Cricetulus griseus Stx4 – Syntaxin-4

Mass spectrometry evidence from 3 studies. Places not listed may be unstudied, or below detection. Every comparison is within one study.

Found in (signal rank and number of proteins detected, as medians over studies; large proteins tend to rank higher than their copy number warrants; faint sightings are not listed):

CHO-K1GS cells  #1100 of 4700 (1 study)
CHO-K1 cells  #2900 of 5000 (2 studies, 2200 to 3600)

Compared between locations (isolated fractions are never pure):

small extracellular vesicles vs microvesicles, late death phase — Cricetulus griseus CHO-K1 cells — quantified only in MV late death (n=2)